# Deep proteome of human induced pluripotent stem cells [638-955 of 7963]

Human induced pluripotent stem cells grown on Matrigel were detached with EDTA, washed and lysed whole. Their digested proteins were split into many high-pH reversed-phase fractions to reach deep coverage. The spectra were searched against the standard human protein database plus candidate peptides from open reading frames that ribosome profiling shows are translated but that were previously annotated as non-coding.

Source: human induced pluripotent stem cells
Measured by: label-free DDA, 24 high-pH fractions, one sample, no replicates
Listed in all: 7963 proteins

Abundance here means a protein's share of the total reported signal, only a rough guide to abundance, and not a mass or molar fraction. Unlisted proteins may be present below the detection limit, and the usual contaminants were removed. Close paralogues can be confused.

rank	gene	protein	share (%)
638	H3C15	Histone H3.2	0.035
639	RCC1	Regulator of chromosome condensation	0.034
640	UBE2I	SUMO-conjugating enzyme UBC9	0.034
641	NOB1	RNA-binding protein NOB1	0.034
642	PTGES3	Prostaglandin E synthase 3	0.034
643	GFPT2	Glutamine--fructose-6-phosphate aminotransferase [isomerizing] 2	0.034
644	CARHSP1	Calcium-regulated heat-stable protein 1	0.034
645	KIF5B	Kinesin-1 heavy chain	0.033
646	CALM3/CALM1/CALM2	Calmodulin-3	0.033
647	CBS	Cystathionine beta-synthase	0.033
648	ATXN2L	Ataxin-2-like protein	0.033
649	RIF1	Telomere-associated protein RIF1	0.033
650	RSL1D1	Ribosomal L1 domain-containing protein 1	0.033
651	PRKCSH	Glucosidase 2 subunit beta	0.033
652	HMGB2	High mobility group protein B2	0.033
653	NOC3L	Nucleolar complex protein 3 homolog	0.033
654	DNM1L	Dynamin-1-like protein	0.033
655	NUDT21	Cleavage and polyadenylation specificity factor subunit 5	0.032
656	NSUN2	RNA cytosine C(5)-methyltransferase NSUN2	0.032
657	NUP160	Nuclear pore complex protein Nup160	0.032
658	ADNP	Activity-dependent neuroprotector homeobox protein	0.032
659	GTPBP4	GTP-binding protein 4	0.032
660	CSTB	Cystatin-B	0.032
661	COPG2	Coatomer subunit gamma-2	0.032
662	EDC4	Enhancer of mRNA-decapping protein 4	0.032
663	DPPA4	Developmental pluripotency-associated protein 4	0.032
664	PCMT1	Protein-L-isoaspartate(D-aspartate) O-methyltransferase	0.032
665	CTTN	Src substrate cortactin	0.032
666	MYO1B	Unconventional myosin-Ib	0.032
667	PYCR1	Pyrroline-5-carboxylate reductase 1, mitochondrial	0.032
668	MTPN	Myotrophin	0.032
669	PSMD5	26S proteasome non-ATPase regulatory subunit 5	0.032
670	TOP2B	DNA topoisomerase 2-beta	0.032
671	PRDX5	Peroxiredoxin-5, mitochondrial	0.032
672	NOL6	Nucleolar protein 6	0.032
673	MSH2	DNA mismatch repair protein Msh2	0.032
674	ACTR3	Actin-related protein 3	0.032
675	UQCRC1	Cytochrome b-c1 complex subunit 1, mitochondrial	0.032
676	CSNK2B	Casein kinase II subunit beta	0.032
677	ERH	Enhancer of rudimentary homolog	0.032
678	NDUFA8	NADH dehydrogenase [ubiquinone] 1 alpha subcomplex subunit 8	0.032
679	FKBP1A	Peptidyl-prolyl cis-trans isomerase FKBP1A	0.032
680	PLS3	Plastin-3	0.031
681	PPIB	Peptidyl-prolyl cis-trans isomerase B	0.031
682	ACTL6A	Actin-like protein 6A	0.031
683	COPS2	COP9 signalosome complex subunit 2	0.031
684	STAT3	Signal transducer and activator of transcription 3	0.031
685	TWF2	Twinfilin-2	0.031
686	SMC1A	Structural maintenance of chromosomes protein 1A	0.031
687	PUM3	Pumilio homolog 3	0.031
688	ETF1	Eukaryotic peptide chain release factor subunit 1	0.031
689	USP5	Ubiquitin carboxyl-terminal hydrolase 5	0.031
690	EIF4B	Eukaryotic translation initiation factor 4B	0.031
691	GPS1	COP9 signalosome complex subunit 1	0.031
692	IGF2BP3	Insulin-like growth factor 2 mRNA-binding protein 3	0.031
693	SAMM50	Sorting and assembly machinery component 50 homolog	0.031
694	ZC3HAV1	Zinc finger CCCH-type antiviral protein 1	0.031
695	HELLS	Lymphoid-specific helicase	0.031
696	PRPF19	Pre-mRNA-processing factor 19	0.031
697	SRSF6	Serine/arginine-rich splicing factor 6	0.031
698	AKR1A1	Aldo-keto reductase family 1 member A1	0.031
699	BOLA2	BolA-like protein 2	0.031
700	NAA50	N-alpha-acetyltransferase 50	0.031
701	ALDOC	Fructose-bisphosphate aldolase C	0.031
702	PUF60	Poly(U)-binding-splicing factor PUF60	0.03
703	PSMB2	Proteasome subunit beta type-2	0.03
704	UGDH	UDP-glucose 6-dehydrogenase	0.03
705	CCAR2	Cell cycle and apoptosis regulator protein 2	0.03
706	CAPZA2	F-actin-capping protein subunit alpha-2	0.03
707	RPS19	Small ribosomal subunit protein eS19	0.03
708	TEX10	Testis-expressed protein 10	0.03
709	TXNRD1	Thioredoxin reductase 1, cytoplasmic	0.03
710	PPP5C	Serine/threonine-protein phosphatase 5	0.03
711	ALDH1B1	Aldehyde dehydrogenase X, mitochondrial	0.03
712	SF1	Splicing factor 1	0.03
713	SMC2	Structural maintenance of chromosomes protein 2	0.03
714	RBM25	RNA-binding protein 25	0.03
715	EIF3H	Eukaryotic translation initiation factor 3 subunit H	0.03
716	GTF3C1	General transcription factor 3C polypeptide 1	0.03
717	EIF3D	Eukaryotic translation initiation factor 3 subunit D	0.03
718	KPNA3	Importin subunit alpha-4	0.03
719	RRP1B	Ribosomal RNA processing protein 1 homolog B	0.03
720	PSMC3	26S proteasome regulatory subunit 6A	0.03
721	CYC1	Cytochrome c1, heme protein, mitochondrial	0.029
722	JPT1	Jupiter microtubule associated homolog 1	0.029
723	IFITM3	Interferon-induced transmembrane protein 3	0.029
724	PAFAH1B1	Platelet-activating factor acetylhydrolase IB subunit beta	0.029
725	PPAT	Amidophosphoribosyltransferase	0.029
726	DHX36	ATP-dependent DNA/RNA helicase DHX36	0.029
727	WDR3	WD repeat-containing protein 3	0.029
728	RAC1	Ras-related C3 botulinum toxin substrate 1	0.029
729	TJP2	Tight junction protein 2	0.029
730	ATP2A2	Sarcoplasmic/endoplasmic reticulum calcium ATPase 2	0.029
731	MAGOHB/MAGOH	Protein mago nashi homolog 2	0.029
732	RAVER1	Ribonucleoprotein PTB-binding 1	0.029
733	DCTN1	Dynactin subunit 1	0.029
734	NUCB1	Nucleobindin-1	0.029
735	DNAJA2	DnaJ homolog subfamily A member 2	0.029
736	METAP2	Methionine aminopeptidase 2	0.029
737	PSMB7	Proteasome subunit beta type-7	0.029
738	TM9SF3	Transmembrane 9 superfamily member 3	0.029
739	DIS3	Exosome complex exonuclease RRP44	0.029
740	BCAT1	Branched-chain-amino-acid aminotransferase, cytosolic	0.029
741	RBM12	RNA-binding protein 12	0.029
742	CKAP4	Cytoskeleton-associated protein 4	0.029
743	SCRIB	Protein scribble homolog	0.028
744	LIG1	DNA ligase 1	0.028
745	SEC63	Translocation protein SEC63 homolog	0.028
746	DNMT3A	DNA (cytosine-5)-methyltransferase 3A	0.028
747	ANP32B	Acidic leucine-rich nuclear phosphoprotein 32 family member B	0.028
748	GLG1	Golgi apparatus protein 1	0.028
749	BAG6	Large proline-rich protein BAG6	0.028
750	METAP1	Methionine aminopeptidase 1	0.028
751	NAA15	N-alpha-acetyltransferase 15, NatA auxiliary subunit	0.028
752	EIF5	Eukaryotic translation initiation factor 5	0.028
753	THOC2	THO complex subunit 2	0.028
754	MOV10	Helicase MOV-10	0.028
755	RFC5	Replication factor C subunit 5	0.028
756	ACTR1A	Alpha-centractin	0.028
757	ARF1/ARF3	ADP-ribosylation factor 1	0.028
758	NAMPT	Nicotinamide phosphoribosyltransferase	0.028
759	PYCR2	Pyrroline-5-carboxylate reductase 2	0.028
760	VPS29	Vacuolar protein sorting-associated protein 29	0.028
761	UBTF	Nucleolar transcription factor 1	0.028
762	ARFGEF1	Brefeldin A-inhibited guanine nucleotide-exchange protein 1	0.028
763	NDUFS1	NADH-ubiquinone oxidoreductase 75 kDa subunit, mitochondrial	0.028
764	MACROH2A1	Core histone macro-H2A.1	0.028
765	UBQLN1	Ubiquilin-1	0.028
766	PYGB	Glycogen phosphorylase, brain form	0.028
767	DRG1	Developmentally-regulated GTP-binding protein 1	0.028
768	GOT1	Aspartate aminotransferase, cytoplasmic	0.028
769	ADH5	Alcohol dehydrogenase class-3	0.028
770	USP14	Ubiquitin carboxyl-terminal hydrolase 14	0.028
771	EDF1	Endothelial differentiation-related factor 1	0.028
772	GOLGB1	Golgin subfamily B member 1	0.028
773	LARP1	La-related protein 1	0.027
774	HSPA6	Heat shock 70 kDa protein 6	0.027
775	PDHA1	Pyruvate dehydrogenase E1 component subunit alpha, somatic form, mitochondrial	0.027
776	CARS1	Cysteine--tRNA ligase, cytoplasmic	0.027
777	SMS	Spermine synthase	0.027
778	HIP1	Huntingtin-interacting protein 1	0.027
779	FABP5	Fatty acid-binding protein 5	0.027
780	DPP3	Dipeptidyl peptidase 3	0.027
781	UBA2	SUMO-activating enzyme subunit 2	0.027
782	CRABP1	Cellular retinoic acid-binding protein 1	0.027
783	POLR2B	DNA-directed RNA polymerase II subunit RPB2	0.027
784	PUS7	Pseudouridylate synthase 7 homolog	0.027
785	ATP1B3	Sodium/potassium-transporting ATPase subunit beta-3	0.027
786	RPL37A	Large ribosomal subunit protein eL43	0.027
787	DHX30	ATP-dependent RNA helicase DHX30	0.027
788	DDX42	ATP-dependent RNA helicase DDX42	0.027
789	PRCP	Lysosomal Pro-X carboxypeptidase	0.027
790	DTYMK	Thymidylate kinase	0.027
791	SRSF11	Serine/arginine-rich splicing factor 11	0.027
792	PAICS	Bifunctional phosphoribosylaminoimidazole carboxylase/phosphoribosylaminoimidazole succinocarboxamide synthetase	0.026
793	LMNA	Prelamin-A/C	0.026
794	PARK7	Parkinson disease protein 7	0.026
795	PSMD12	26S proteasome non-ATPase regulatory subunit 12	0.026
796	AP2A2	AP-2 complex subunit alpha-2	0.026
797	DPY30	Protein dpy-30 homolog	0.026
798	SART1	U4/U6.U5 tri-snRNP-associated protein 1	0.026
799	RRM1	Ribonucleoside-diphosphate reductase large subunit	0.026
800	CLINT1	Clathrin interactor 1	0.026
801	LRBA	Lipopolysaccharide-responsive and beige-like anchor protein	0.026
802	MAP4	Microtubule-associated protein	0.026
803	SNRPA1	U2 small nuclear ribonucleoprotein A'	0.026
804	FNBP1L	Formin-binding protein 1-like	0.026
805	ZNF462	Zinc finger protein 462	0.026
806	MCMBP	Mini-chromosome maintenance complex-binding protein	0.026
807	CISD1	CDGSH iron-sulfur domain-containing protein 1	0.026
808	HCFC1	Host cell factor 1	0.026
809	AK2	Adenylate kinase 2, mitochondrial	0.026
810	PSMB5	Proteasome subunit beta type-5	0.026
811	SEPTIN7	Septin-7	0.026
812	SRP72	Signal recognition particle subunit SRP72	0.026
813	EIF3G	Eukaryotic translation initiation factor 3 subunit G	0.026
814	CNPY2	Protein canopy homolog 2	0.026
815	PDXDC1	Pyridoxal-dependent decarboxylase domain-containing protein 1	0.025
816	ELAC2	Zinc phosphodiesterase ELAC protein 2	0.025
817	PMPCB	Mitochondrial-processing peptidase subunit beta	0.025
818	CYB5A	Cytochrome b5	0.025
819	ELOC	Elongin-C	0.025
820	PDS5A	Sister chromatid cohesion protein PDS5 homolog A	0.025
821	MDH1	Malate dehydrogenase, cytoplasmic	0.025
822	RPS28	Small ribosomal subunit protein eS28	0.025
823	RPL31	Large ribosomal subunit protein eL31	0.025
824	UTP14A	U3 small nucleolar RNA-associated protein 14 homolog A	0.025
825	PPP2CA/PPP2CB	Serine/threonine-protein phosphatase 2A catalytic subunit alpha isoform	0.025
826	SEC23IP	SEC23-interacting protein	0.025
827	PRMT5	Protein arginine N-methyltransferase 5	0.025
828	SUPT5H	Transcription elongation factor SPT5	0.025
829	KIFBP	KIF-binding protein	0.025
830	AIFM1	Apoptosis-inducing factor 1, mitochondrial	0.025
831	MPST	3-mercaptopyruvate sulfurtransferase	0.025
832	UBA6	Ubiquitin-like modifier-activating enzyme 6	0.025
833	NAE1	NEDD8-activating enzyme E1 regulatory subunit	0.025
834	RHOA	Transforming protein RhoA	0.025
835	SMCHD1	Structural maintenance of chromosomes flexible hinge domain-containing protein 1	0.025
836	YWHAQ	14-3-3 protein theta	0.025
837	HTT	Huntingtin	0.025
838	CDC5L	Cell division cycle 5-like protein	0.025
839	GJA1	Gap junction alpha-1 protein	0.025
840	SAFB2	Scaffold attachment factor B2	0.025
841	KIF11	Kinesin-like protein KIF11	0.025
842	TRRAP	Transformation/transcription domain-associated protein	0.025
843	TPM1	Tropomyosin alpha-1 chain	0.025
844	MAP1S	Microtubule-associated protein 1S	0.025
845	LYAR	Cell growth-regulating nucleolar protein	0.025
846	NSFL1C	NSFL1 cofactor p47	0.025
847	ABCF2	ATP-binding cassette sub-family F member 2	0.025
848	HIBCH	3-hydroxyisobutyryl-CoA hydrolase, mitochondrial	0.024
849	UBR5	E3 ubiquitin-protein ligase UBR5	0.024
850	SQLE	Squalene monooxygenase	0.024
851	CRKL	Crk-like protein	0.024
852	RPAP1	RNA polymerase II-associated protein 1	0.024
853	PES1	Pescadillo homolog	0.024
854	ARMC6	Armadillo repeat-containing protein 6	0.024
855	MTHFD2	Bifunctional methylenetetrahydrofolate dehydrogenase/cyclohydrolase, mitochondrial	0.024
856	TMED10	Transmembrane emp24 domain-containing protein 10	0.024
857	DDX20	Probable ATP-dependent RNA helicase DDX20	0.024
858	XPO7	Exportin-7	0.024
859	CNN3	Calponin-3	0.024
860	ABCE1	ATP-binding cassette sub-family E member 1	0.024
861	SCD	Stearoyl-CoA desaturase	0.024
862	COPE	Coatomer subunit epsilon	0.024
863	STRBP	Spermatid perinuclear RNA-binding protein	0.024
864	AQR	RNA helicase aquarius	0.024
865	WDR36	WD repeat-containing protein 36	0.024
866	SUGT1	Protein SGT1 homolog	0.024
867	NUP43	Nucleoporin Nup43	0.024
868	SEC31A	Protein transport protein Sec31A	0.024
869	ITPA	Inosine triphosphate pyrophosphatase	0.024
870	CPSF3	Cleavage and polyadenylation specificity factor subunit 3	0.024
871	PSMA7	Proteasome subunit alpha type-7	0.024
872	AGL	Glycogen debranching enzyme	0.024
873	POLD1	DNA polymerase delta catalytic subunit	0.024
874	PCM1	Pericentriolar material 1 protein	0.024
875	USP10	Ubiquitin carboxyl-terminal hydrolase 10	0.024
876	BLVRB	Flavin reductase (NADPH)	0.024
877	RBM8A	RNA-binding protein 8A	0.024
878	TUBG1/TUBG2	Tubulin gamma-1 chain	0.023
879	TXLNG	Gamma-taxilin	0.023
880	SRM	Spermidine synthase	0.023
881	AP3B1	AP-3 complex subunit beta-1	0.023
882	DAG1	Dystroglycan 1	0.023
883	CSNK2A2	Casein kinase II subunit alpha'	0.023
884	FANCI	Fanconi anemia group I protein	0.023
885	BLMH	Bleomycin hydrolase	0.023
886	IDH2	Isocitrate dehydrogenase [NADP], mitochondrial	0.023
887	POLR2A	DNA-directed RNA polymerase II subunit RPB1	0.023
888	MAP2K2	Dual specificity mitogen-activated protein kinase kinase 2	0.023
889	ARFIP1	Arfaptin-1	0.023
890	CCDC124	Coiled-coil domain-containing protein 124	0.023
891	RNPS1	RNA-binding protein with serine-rich domain 1	0.023
892	IDH3B	Isocitrate dehydrogenase [NAD] subunit beta, mitochondrial	0.023
893	ASNS	Asparagine synthetase [glutamine-hydrolyzing]	0.023
894	FLOT2	Flotillin-2	0.023
895	CASP3	Caspase-3	0.023
896	NDUFA5	NADH dehydrogenase [ubiquinone] 1 alpha subcomplex subunit 5	0.023
897	IPO11	Importin-11	0.023
898	LUC7L	Putative RNA-binding protein Luc7-like 1	0.023
899	SRP9	Signal recognition particle 9 kDa protein	0.023
900	NSF	Vesicle-fusing ATPase	0.023
901	EIF6	Eukaryotic translation initiation factor 6	0.023
902	RHOT2	Mitochondrial Rho GTPase 2	0.023
903	VAT1	Synaptic vesicle membrane protein VAT-1 homolog	0.023
904	MPHOSPH10	U3 small nucleolar ribonucleoprotein protein MPP10	0.023
905	RPL26L1	Ribosomal protein uL24-like	0.023
906	FADS1	Acyl-CoA (8-3)-desaturase	0.023
907	APP	Amyloid-beta precursor protein	0.023
908	PRIM2	DNA primase large subunit	0.023
909	MRPS7	Small ribosomal subunit protein uS7m	0.023
910	DYNC1LI1	Cytoplasmic dynein 1 light intermediate chain 1	0.023
911	NOLC1	Nucleolar and coiled-body phosphoprotein 1	0.023
912	ADAM10	Disintegrin and metalloproteinase domain-containing protein 10	0.023
913	H1-5	Histone H1.5	0.023
914	EPPK1	Epiplakin	0.023
915	INTS3	Integrator complex subunit 3	0.023
916	NUP210	Nuclear pore membrane glycoprotein 210	0.023
917	JUP	Junction plakoglobin	0.023
918	GNL2	Nucleolar GTP-binding protein 2	0.023
919	GLS	Glutaminase kidney isoform, mitochondrial	0.023
920	DDX54	ATP-dependent RNA helicase DDX54	0.023
921	IVD	Isovaleryl-CoA dehydrogenase, mitochondrial	0.023
922	VDAC1	Non-selective voltage-gated ion channel VDAC1	0.023
923	DDX24	ATP-dependent RNA helicase DDX24	0.023
924	HNRNPDL	Heterogeneous nuclear ribonucleoprotein D-like	0.023
925	HDGF	Hepatoma-derived growth factor	0.022
926	HNRNPLL	Heterogeneous nuclear ribonucleoprotein L-like	0.022
927	CAPN1	Calpain-1 catalytic subunit	0.022
928	SDHA	Succinate dehydrogenase [ubiquinone] flavoprotein subunit, mitochondrial	0.022
929	PPID	Peptidyl-prolyl cis-trans isomerase D	0.022
930	PSMB3	Proteasome subunit beta type-3	0.022
931	TFRC	Transferrin receptor protein 1	0.022
932	FAU	Ubiquitin-like FUBI-ribosomal protein eS30 fusion protein	0.022
933	CRMP1	Dihydropyrimidinase-related protein 1	0.022
934	WDHD1	WD repeat and HMG-box DNA-binding protein 1	0.022
935	CPSF1	Cleavage and polyadenylation specificity factor subunit 1	0.022
936	BPTF	Nucleosome-remodeling factor subunit BPTF	0.022
937	EMC1	ER membrane protein complex subunit 1	0.022
938	TRMT112	Multifunctional methyltransferase subunit TRM112-like protein	0.022
939	VPS4B	Vacuolar protein sorting-associated protein 4B	0.022
940	BIRC6	Dual E2 ubiquitin-conjugating enzyme/E3 ubiquitin-protein ligase BIRC6	0.022
941	CCDC47	PAT complex subunit CCDC47	0.022
942	DHX29	ATP-dependent RNA helicase DHX29	0.022
943	CALD1	Caldesmon	0.022
944	RPL13	Large ribosomal subunit protein eL13	0.022
945	DDX46	Probable ATP-dependent RNA helicase DDX46	0.022
946	BMS1	Ribosome biogenesis protein BMS1 homolog	0.022
947	GIGYF2	GRB10-interacting GYF protein 2	0.022
948	MRPS22	Small ribosomal subunit protein mS22	0.022
949	DEK	Protein DEK	0.022
950	MSN	Moesin	0.022
951	YWHAB	14-3-3 protein beta/alpha	0.022
952	GNAI2	Guanine nucleotide-binding protein G(i) subunit alpha-2	0.022
953	MRPS2	Small ribosomal subunit protein uS2m	0.022
954	ECHS1	Enoyl-CoA hydratase, mitochondrial	0.022
955	USP11	Ubiquitin carboxyl-terminal hydrolase 11	0.022